**ALKBH10B – RNA demethylase ALKBH10B, Arabidopsis thaliana**

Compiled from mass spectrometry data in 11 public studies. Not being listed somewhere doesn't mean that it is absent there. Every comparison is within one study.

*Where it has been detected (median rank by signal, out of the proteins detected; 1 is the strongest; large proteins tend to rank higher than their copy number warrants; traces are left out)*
embryo [no. 340 of 1900 (1 study)]
leaf [no. 1700 of 4300 (1 study)]
root [no. 3200 of 7600 (3 studies, 2700 to 4300)]
mature pollen [no. 2600 of 3700 (1 study)]
whole plant [no. 4800 of 8400 (2 studies, 2600 to 7000)]
seedling [no. 4600 of 6800 (1 study)]

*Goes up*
Arabidopsis thaliana Col-0 plants; nitrogen starvation vs control with nitrogen: 2-fold (n=4)
Arabidopsis thaliana plants; nitrogen starvation vs control with nitrogen, in atg7 knockout: 2-fold (n=4)
Arabidopsis thaliana plants; nitrogen starvation vs control with nitrogen, in atg8 nine-gene mutant: 1.6-fold (n=4)

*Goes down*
seeds of Arabidopsis thaliana accession Cvi-0 vs seeds of Arabidopsis thaliana accession Col-0; Cvi-0 vs Col-0, imbibed seeds, monosomal fraction: 5.3-fold (n=3)
seeds of Arabidopsis thaliana accession Cvi-0 vs seeds of Arabidopsis thaliana accession Col-0; Cvi-0 vs Col-0, imbibed seeds, polysomal fraction: 2.3-fold (n=3)
Arabidopsis thaliana Col-0 plants; carbon starvation vs control with carbon: 1.5-fold (n=4)

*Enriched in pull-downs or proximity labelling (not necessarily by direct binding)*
streptavidin pull-downs from roots of Arabidopsis thaliana seedlings fed biotin; CASP1-TurboID vs plasma membrane TurboID (SYP122): 5.1-fold (n=3)